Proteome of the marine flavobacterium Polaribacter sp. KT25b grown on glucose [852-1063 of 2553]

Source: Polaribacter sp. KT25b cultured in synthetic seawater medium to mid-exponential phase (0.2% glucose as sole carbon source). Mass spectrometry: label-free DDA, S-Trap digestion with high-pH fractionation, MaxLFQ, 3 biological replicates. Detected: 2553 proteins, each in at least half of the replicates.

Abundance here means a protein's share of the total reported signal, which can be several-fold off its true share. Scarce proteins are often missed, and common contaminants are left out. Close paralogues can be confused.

852. kynU – Kynureninase; 160 ppm
853. SAMN05216503_0553 – CarboxypepD_reg-like domain-containing protein; 160 ppm
854. SAMN05216503_2652 – Dipeptidyl-peptidase-4; 160 ppm
855. SAMN05216503_1308 – Excinuclease ABC subunit A; 160 ppm
856. SAMN05216503_0128 – Uncharacterized protein; 160 ppm
857. SAMN05216503_0640 – UDP-N-acetylmuramate: L-alanyl-gamma-D-glutamyl-meso-diaminopimelate ligase; 160 ppm
858. SAMN05216503_3230 – RND family efflux transporter, MFP subunit; 160 ppm
859. SAMN05216503_3483 – Uncharacterized protein; 160 ppm
860. pyrD – Dihydroorotate dehydrogenase (quinone); 150 ppm
861. SAMN05216503_2285 – Site-specific DNA-methyltransferase (adenine-specific); 150 ppm
862. SAMN05216503_1759 – Poly(Beta-D-mannuronate) lyase; 150 ppm
863. SAMN05216503_0743 – SH3 domain-containing protein; 150 ppm
864. SAMN05216503_2534 – Outer membrane transport energization protein ExbD; 150 ppm
865. SAMN05216503_2998 – Uncharacterized protein; 150 ppm
866. SAMN05216503_1373 – Haloacid dehalogenase superfamily, subfamily IA, variant 3 with third motif having DD or ED; 150 ppm
867. SAMN05216503_0518 – Beta-galactosidase; 150 ppm
868. SAMN05216503_1825 – Alanine dehydrogenase; 150 ppm
869. SAMN05216503_1955 – Activator of Hsp90 ATPase homolog 1-like protein; 150 ppm
870. SAMN05216503_1343 – Acetylornithine/succinyldiaminopimelate/putrescine aminotransferase; 150 ppm
871. SAMN05216503_3496 – 3-oxoacyl-[acyl-carrier protein] reductase; 150 ppm
872. rnr – Ribonuclease R; 150 ppm
873. SAMN05216503_2348 – Uncharacterized protein; 150 ppm
874. SAMN05216503_0321 – ATP-binding cassette, subfamily F, member 3; 150 ppm
875. recR – Recombination protein RecR; 150 ppm
876. SAMN05216503_0157 – Uncharacterized protein; 150 ppm
877. murE – UDP-N-acetylmuramoyl-L-alanyl-D-glutamate--2,6-diaminopimelate ligase; 150 ppm
878. SAMN05216503_1672 – DNA helicase; 150 ppm
879. SAMN05216503_0838 – Amidohydro-rel domain-containing protein; 150 ppm
880. SAMN05216503_2376 – Acid phosphatase; 150 ppm
881. SAMN05216503_1358 – Polyphosphate glucokinase; 150 ppm
882. SAMN05216503_1443 – Methylmalonyl-CoA epimerase; 150 ppm
883. SAMN05216503_2131 – Uncharacterized protein; 150 ppm
884. SAMN05216503_1790 – Acyl-CoA hydrolase; 150 ppm
885. SAMN05216503_1686 – Cob(I)alamin adenosyltransferase; 150 ppm
886. prfC – Peptide chain release factor 3; 150 ppm
887. SAMN05216503_2345 – Membrane protein YfhO; 150 ppm
888. SAMN05216503_2156 – Uncharacterized protein; 150 ppm
889. SAMN05216503_3512 – Nucleotide-binding universal stress protein, UspA family; 150 ppm
890. SAMN05216503_3374 – Uncharacterized protein; 150 ppm
891. SAMN05216503_0146 – Mannosyltransferase; 150 ppm
892. SAMN05216503_3207 – Uncharacterized protein; 150 ppm
893. SAMN05216503_3304 – Uncharacterized protein; 150 ppm
894. mutL – DNA mismatch repair protein MutL; 150 ppm
895. SAMN05216503_3472 – N-carbamoyl-L-amino-acid hydrolase/ureidoglycolate amidohydrolase; 150 ppm
896. argB – Acetylglutamate kinase; 150 ppm
897. pyrB – Aspartate carbamoyltransferase; 150 ppm
898. hflX; 150 ppm
899. SAMN05216503_1905 – Phospholipid/cholesterol/gamma-HCH transport system substrate-binding protein; 150 ppm
900. SAMN05216503_3172 – Uncharacterized protein; 150 ppm
901. SAMN05216503_0471 – Transcriptional regulator, AraC family; 150 ppm
902. SAMN05216503_1376 – Putative ABC transport system ATP-binding protein; 150 ppm
903. SAMN05216503_1870 – Starch-binding associating with outer membrane; 150 ppm
904. SAMN05216503_0828 – Fructokinase; 150 ppm
905. SAMN05216503_0120 – Uncharacterized protein; 150 ppm
906. SAMN05216503_1560 – Type I restriction enzyme, S subunit; 150 ppm
907. SAMN05216503_0900 – Uncharacterized protein; 150 ppm
908. SAMN05216503_3104 – Phosphate transporter; 150 ppm
909. SAMN05216503_2505 – Glycosyltransferase involved in cell wall bisynthesis; 140 ppm
910. SAMN05216503_1967 – Uncharacterized protein; 140 ppm
911. kbl – 2-amino-3-ketobutyrate coenzyme A ligase; 140 ppm
912. SAMN05216503_2098 – Uncharacterized conserved protein YbbC, DUF1343 family; 140 ppm
913. SAMN05216503_3467 – Tetratricopeptide repeat-containing protein; 140 ppm
914. rpmG – 50S ribosomal protein L33; 140 ppm
915. SAMN05216503_1695 – DNA topoisomerase (ATP-hydrolyzing); 140 ppm
916. rpmD – 50S ribosomal protein L30; 140 ppm
917. SAMN05216503_2889 – Uncharacterized protein; 140 ppm
918. SAMN05216503_0454 – CarboxypepD_reg-like domain-containing protein; 140 ppm
919. SAMN05216503_1868 – Transcriptional regulator, GntR family; 140 ppm
920. SAMN05216503_0447 – Uncharacterized protein; 140 ppm
921. SAMN05216503_0737 – Arsenate reductase; 140 ppm
922. mscL – Large-conductance mechanosensitive channel; 140 ppm
923. SAMN05216503_1077 – Uncharacterized domain 1-containing protein; 140 ppm
924. SAMN05216503_1104 – 16S rRNA (Cytosine967-C5)-methyltransferase; 140 ppm
925. SAMN05216503_0149 – Arsenate reductase; 140 ppm
926. radA – DNA repair protein RadA; 140 ppm
927. SAMN05216503_3235 – Thioredoxin; 140 ppm
928. clpB – Chaperone protein ClpB; 140 ppm
929. kmo – Kynurenine 3-monooxygenase; 140 ppm
930. SAMN05216503_1864 – Uncharacterized protein; 140 ppm
931. SAMN05216503_0982 – Uncharacterized domain 1-containing protein; 140 ppm
932. SAMN05216503_1621 – Thiamine-phosphate pyrophosphorylase; 140 ppm
933. SAMN05216503_1575 – PKS_ER domain-containing protein; 140 ppm
934. coaD – Phosphopantetheine adenylyltransferase; 140 ppm
935. SAMN05216503_0322 – 1-aminocyclopropane-1-carboxylate deaminase; 140 ppm
936. SAMN05216503_2356 – Uncharacterized protein; 140 ppm
937. SAMN05216503_3059 – Quinol:cytochrome c oxidoreductase monoheme cytochrome subunit; 140 ppm
938. SAMN05216503_1842 – Arabinose-5-phosphate isomerase; 140 ppm
939. SAMN05216503_2953 – Outer membrane protein TolC; 140 ppm
940. SAMN05216503_3263 – Predicted oxidoreductase; 140 ppm
941. miaB – tRNA-2-methylthio-N(6)-dimethylallyladenosine synthase; 140 ppm
942. SAMN05216503_0782 – PASTA domain-containing protein; 140 ppm
943. SAMN05216503_3165 – Glycosyl transferases group 1; 140 ppm
944. SAMN05216503_1681 – Adenosylcobinamide kinase; 140 ppm
945. SAMN05216503_2209 – Galactokinase; 140 ppm
946. SAMN05216503_0105 – Alginate export; 140 ppm
947. SAMN05216503_3414 – Polyphosphate kinase 2, PA0141 family; 130 ppm
948. SAMN05216503_2667 – Peptidase family M1; 130 ppm
949. icmF – Fused isobutyryl-CoA mutase; 130 ppm
950. SAMN05216503_0879 – 23S rRNA (Guanosine2251-2'-O)-methyltransferase; 130 ppm
951. SAMN05216503_0110 – Cysteine desulfuration protein SufE; 130 ppm
952. proB – Glutamate 5-kinase; 130 ppm
953. SAMN05216503_2732 – Dipeptidyl aminopeptidase/acylaminoacyl peptidase; 130 ppm
954. rnc – Ribonuclease 3; 130 ppm
955. SAMN05216503_1399 – L-proline dehydrogenase; 130 ppm
956. SAMN05216503_1542 – Uncharacterized protein; 130 ppm
957. SAMN05216503_0558 – Uncharacterized protein; 130 ppm
958. rplL – 50S ribosomal protein L7/L12; 130 ppm
959. SAMN05216503_3351 – D-3-phosphoglycerate dehydrogenase; 130 ppm
960. SAMN05216503_0809 – Magnesium chelatase subunit I; 130 ppm
961. panD – Aspartate 1-decarboxylase; 130 ppm
962. SAMN05216503_3117 – HD domain-containing protein; 130 ppm
963. SAMN05216503_1180 – Uncharacterized protein; 130 ppm
964. SAMN05216503_2143 – DNA repair protein RecN; 130 ppm
965. SAMN05216503_0618 – Amidohydro_3 domain-containing protein; 130 ppm
966. SAMN05216503_1151 – dITP/XTP pyrophosphatase; 130 ppm
967. SAMN05216503_0314 – Arginase family enzyme; 130 ppm
968. SAMN05216503_2085 – Multidrug efflux pump subunit AcrA (Membrane-fusion protein); 130 ppm
969. SAMN05216503_0529 – Two component regulator propeller; 130 ppm
970. SAMN05216503_2381 – Two component regulator propeller; 130 ppm
971. SAMN05216503_1229 – SusD family protein; 130 ppm
972. SAMN05216503_0802 – Uncharacterized protein; 130 ppm
973. SAMN05216503_1922 – Maltose phosphorylase; 130 ppm
974. SAMN05216503_2653 – Proton-dependent oligopeptide transporter, POT family; 130 ppm
975. SAMN05216503_1699 – Por secretion system C-terminal sorting domain-containing protein; 130 ppm
976. SAMN05216503_3015 – NADH-FMN oxidoreductase RutF, flavin reductase (DIM6/NTAB) family; 130 ppm
977. SAMN05216503_2080 – Uncharacterized protein; 130 ppm
978. SAMN05216503_0819 – Sulfite reductase (NADPH) flavoprotein alpha-component; 130 ppm
979. SAMN05216503_1688 – Iron complex transport system substrate-binding protein; 130 ppm
980. SAMN05216503_2835 – Pimeloyl-ACP methyl ester carboxylesterase; 130 ppm
981. SAMN05216503_2948 – L-aspartate oxidase; 130 ppm
982. SAMN05216503_0179 – Protein kinase domain-containing protein; 130 ppm
983. SAMN05216503_2526 – Putative beta-barrel porin-2, OmpL-like. bbp2; 130 ppm
984. SAMN05216503_2106 – Uncharacterized protein; 130 ppm
985. SAMN05216503_3261 – Uncharacterized protein; 130 ppm
986. SAMN05216503_3484 – VWFA domain-containing protein; 130 ppm
987. SAMN05216503_1062 – Dihydroorotase; 130 ppm
988. SAMN05216503_0165 – ATP-dependent RNA helicase RhlE; 130 ppm
989. thiL – Thiamine-monophosphate kinase; 130 ppm
990. SAMN05216503_1368 – N-acetyl-alpha-D-glucosaminyl L-malate synthase BshA; 130 ppm
991. menD – 2-succinyl-5-enolpyruvyl-6-hydroxy-3-cyclohexene-1-carboxylate synthase; 130 ppm
992. SAMN05216503_3176 – HPt domain-containing protein; 130 ppm
993. SAMN05216503_2485 – Por secretion system C-terminal sorting domain-containing protein; 130 ppm
994. SAMN05216503_3038 – Histidinol-phosphate aminotransferase; 130 ppm
995. SAMN05216503_0332 – MscS family membrane protein; 130 ppm
996. SAMN05216503_1730 – DNA polymerase-3 subunit epsilon; 130 ppm
997. SAMN05216503_3424 – Putative transport protein; 130 ppm
998. SAMN05216503_1893 – cAMP-binding domain of CRP or a regulatory subunit of cAMP-dependent protein kinases; 130 ppm
999. SAMN05216503_2717 – Ferrous iron transport protein B; 130 ppm
1000. SAMN05216503_1377 – Putative ABC transport system permease protein; 130 ppm
1001. SAMN05216503_3056 – Cytochrome c oxidase subunit 1; 130 ppm
1002. SAMN05216503_1745 – Sodium/proton antiporter, CPA1 family; 130 ppm
1003. SAMN05216503_1121 – Uncharacterized protein; 130 ppm
1004. SAMN05216503_2840 – Isoprenyl transferase; 120 ppm
1005. SAMN05216503_2536 – Dihydrofolate synthase / folylpolyglutamate synthase; 120 ppm
1006. SAMN05216503_2524 – Nitrogen regulatory protein P-II family; 120 ppm
1007. SAMN05216503_2737; 120 ppm
1008. SAMN05216503_1522 – Two component transcriptional regulator, LytTR family; 120 ppm
1009. SAMN05216503_2529 – Acyl-CoA dehydrogenase; 120 ppm
1010. SAMN05216503_0204 – Uncharacterized protein; 120 ppm
1011. SAMN05216503_3113 – DnaJ like chaperone protein; 120 ppm
1012. SAMN05216503_3317 – Glycerol-3-phosphate dehydrogenase; 120 ppm
1013. SAMN05216503_2604 – Enoyl-CoA hydratase; 120 ppm
1014. SAMN05216503_1570 – Uncharacterized membrane protein YhaH, DUF805 family; 120 ppm
1015. SAMN05216503_1271 – Uncharacterized protein; 120 ppm
1016. SAMN05216503_2494 – Undecaprenyl-phosphate galactose phosphotransferase/putative colanic acid biosysnthesis UDP-glucose lipid carrier transferase; 120 ppm
1017. SAMN05216503_1847 – GAF sensor signal transduction histidine kinase; 120 ppm
1018. SAMN05216503_3410 – Uncharacterized protein; 120 ppm
1019. SAMN05216503_3016 – Histidine kinase-, DNA gyrase B-, and HSP90-like ATPase; 120 ppm
1020. SAMN05216503_0457 – Haloacid dehalogenase superfamily, subfamily IA, variant 3 with third motif having DD or ED; 120 ppm
1021. SAMN05216503_1393 – ABC-type bacteriocin/lantibiotic exporter, contains an N-terminal double-glycine peptidase domain; 120 ppm
1022. SAMN05216503_1637 – Cystathionine beta-synthase; 120 ppm
1023. SAMN05216503_1578 – Zinc carboxypeptidase; 120 ppm
1024. SAMN05216503_1241 – Uncharacterized membrane protein; 120 ppm
1025. SAMN05216503_0108 – Uncharacterized protein; 120 ppm
1026. SAMN05216503_0706 – Phospholipid/cholesterol/gamma-HCH transport system permease protein; 120 ppm
1027. SAMN05216503_2562 – GAF domain-containing protein; 120 ppm
1028. SAMN05216503_0924 – Nudix-type nucleoside diphosphatase, YffH/AdpP family; 120 ppm
1029. SAMN05216503_2476 – Uncharacterized protein; 120 ppm
1030. SAMN05216503_1054 – Phosphoribosyl 1,2-cyclic phosphate phosphodiesterase; 120 ppm
1031. SAMN05216503_0387 – Aldose 1-epimerase; 120 ppm
1032. SAMN05216503_3541 – Por secretion system C-terminal sorting domain-containing protein; 120 ppm
1033. SAMN05216503_2832 – PAS domain S-box-containing protein; 120 ppm
1034. SAMN05216503_3139 – Uncharacterized protein; 120 ppm
1035. SAMN05216503_3532 – TonB-linked outer membrane protein, SusC/RagA family; 120 ppm
1036. SAMN05216503_0264 – Por secretion system C-terminal sorting domain-containing protein; 120 ppm
1037. SAMN05216503_2322 – Excinuclease ABC subunit A; 120 ppm
1038. SAMN05216503_1206 – N-acetyltransferase domain-containing protein; 120 ppm
1039. hemA – Glutamyl-tRNA reductase; 120 ppm
1040. SAMN05216503_1607 – Papain family cysteine protease; 120 ppm
1041. SAMN05216503_0197 – Predicted oxidoreductase; 120 ppm
1042. SAMN05216503_1220 – Hydrolase_4 domain-containing protein; 120 ppm
1043. SAMN05216503_1903 – Cysteine-rich domain-containing protein; 120 ppm
1044. SAMN05216503_1013 – Phosphoglycerol transferase MdoB; 120 ppm
1045. SAMN05216503_3166 – Glycosyltransferase involved in cell wall bisynthesis; 120 ppm
1046. SAMN05216503_1192 – Calcineurin-like phosphoesterase; 120 ppm
1047. SAMN05216503_1227 – Regulatory protein, luxR family; 120 ppm
1048. SAMN05216503_1851 – DUF4105 domain-containing protein; 120 ppm
1049. SAMN05216503_0410 – Putative porin; 120 ppm
1050. SAMN05216503_3436 – 5'-phosphoribosylglycinamide transformylase; 120 ppm
1051. SAMN05216503_2215 – Site-specific DNA-methyltransferase (adenine-specific); 120 ppm
1052. SAMN05216503_0584 – Phosphonoacetate hydrolase; 120 ppm
1053. SAMN05216503_1397 – Outer membrane receptor proteins, mostly Fe transport; 120 ppm
1054. SAMN05216503_1288 – LysR family transcriptional regulator, hydrogen peroxide-inducible genes activator; 120 ppm
1055. SAMN05216503_1906 – N-acetylmuramoyl-L-alanine amidase; 120 ppm
1056. SAMN05216503_1835 – Putative N6-adenine-specific DNA methylase; 120 ppm
1057. dapF – Diaminopimelate epimerase; 120 ppm
1058. SAMN05216503_1930 – Por secretion system C-terminal sorting domain-containing protein; 120 ppm
1059. SAMN05216503_1898 – Activator of Hsp90 ATPase homolog 1-like protein; 120 ppm
1060. SAMN05216503_1772 – Superfamily II DNA or RNA helicase; 120 ppm
1061. SAMN05216503_0235 – Site-specific DNA-methyltransferase (adenine-specific); 120 ppm
1062. SAMN05216503_1394 – Transcriptional regulator, TetR family; 120 ppm
1063. SAMN05216503_3133 – 1-acyl-sn-glycerol-3-phosphate acyltransferase; 120 ppm